Title: Nabp1, SOSS complex subunit B2 in Mus musculus [Q8BGW5]

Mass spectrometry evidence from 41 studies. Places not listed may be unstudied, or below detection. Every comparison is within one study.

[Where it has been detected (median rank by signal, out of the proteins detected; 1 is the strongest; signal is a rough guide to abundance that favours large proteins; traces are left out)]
  induced regulatory T cells	#1700 of 3800 (1 study)
  hepatoma cells	#3000 of 8600 (1 study)
  γδT17 cells	#2700 of 6100 (1 study)
  naive CD4+ T cells	#2500 of 4200 (2 studies, 2300 to 2600)
  natural killer cells	#2800 of 4600 (1 study)
  CD4+ T cells	#3500 of 7100 (5 studies, 2700 to 4700)
  T cells	#3500 of 6100 (1 study)
  thymus	#4100 of 8000 (1 study)
  lymph node T cells	#4000 of 7000 (1 study)
  embryonic stem cells	#4000 of 6400 (6 studies, 2100 to 4800)
  CD8+ T cells	#4300 of 7100 (4 studies, 2600 to 4900)
  small cell lung cancer cells	#3900 of 5700 (1 study)
  cytotoxic T cells	#4300 of 6700 (2 studies, 4000 to 4700)
  Th17 cells	#4200 of 6000 (1 study)
  Th2 cells	#4800 of 7200 (2 studies, 4700 to 4800)
  pluripotent stem cells	#4800 of 7000 (1 study)
  testis	#5500 of 8900 (2 studies, 4300 to 6700)

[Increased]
  8-cell embryo vs 4-cell embryo [mouse oocytes and preimplantation embryos]: 4.5× (n=3)
  activated vs naive [primary B cells from mouse lymph nodes]: quantified only in Activated control (n=3)
  LPS and IL-4 (24 h) vs naive [CD19+ B cells sorted from lymph nodes of adult C57BL/6 mice]: 1.8× (n=3)
  TLR9 ligand added vs none, in wild-type B cells stimulated with anti-IgM and anti-CD40 [splenic CD23+ B cells from mice, purified and stimulated in vitro]: 1.4× (n=4)
  anti-CD40 (40 h) vs naive [B cells purified from lymph nodes of adult C57BL/6 mice]: quantified only in CD40 (n=3)
  anti-CD40 + IL-4 (40 h) vs naive [B cells purified from lymph nodes of adult C57BL/6 mice]: quantified only in CD40 + IL-4 (n=3)
  anti-IgM (40 h) vs naive [B cells purified from lymph nodes of adult C57BL/6 mice]: quantified only in IgM (n=3)
  anti-IgM + anti-CD40 (40 h) vs naive [B cells purified from lymph nodes of adult C57BL/6 mice]: quantified only in IgM + CD40 (n=3); this study has 2 more such comparisons
  CD3/CD28 activation for 48 h vs non-stimulated, empty vector [primary CD4+ T cells from mice transduced with an empty vector]: 1.5× (n=4)
  CD3/CD28 stimulation for 48 h vs not stimulated, Foxk1 knockout [CD8+ T cells from wild-type mice]: 1.8× (n=4)
  6-AN/Cys@ZIF-8 (24 h) vs untreated [mouse Hepa1-6 hepatoma cells]: 1.6× (n=4)

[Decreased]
  epiblast-like cells (48 h differentiation) vs naive embryonic stem cells, both wild type [epiblast-like cells differentiated for 48 h from mouse J1 embryonic stem cells vs naive mouse J1 embryonic stem cells cultured in 2i/LIF]: 1.5× (n=3)
  IL-4 vs untreated [cultured primary mouse mast cells]: 2.3× (n=4)
  tirapazamine-resistant subline (kept in 5 µM tirapazamine) vs parental line [mouse MH22a hepatoma cells]: 1.5× (n=3)

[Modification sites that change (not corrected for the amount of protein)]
  S170 phosphorylation (Q8BGW5): 4OHT induction of cRAF-ErT2 (2 h) vs non-induced, both with DMSO [Erk1-knockout, Erk2-null mouse embryonic stem cells expressing analogue-sensitive Erk2 Q103A and inducible cRAF-ErT2]: 1.4× higher (n=3)
  S170 phosphorylation (Q8BGW5): 1-NM-PP1 vs DMSO pretreatment, both with 4OHT induction [Erk1-knockout, Erk2-null mouse embryonic stem cells expressing analogue-sensitive Erk2 Q103A and inducible cRAF-ErT2]: 1.4× lower (n=3)
  Y156 phosphotyrosine (Q8BGW5): Fgfr2 lacking exon 18 vs full-length Fgfr2 [mouse NMuMG mammary epithelial cells stably expressing the indicated construct]: 2.6× higher (n=3)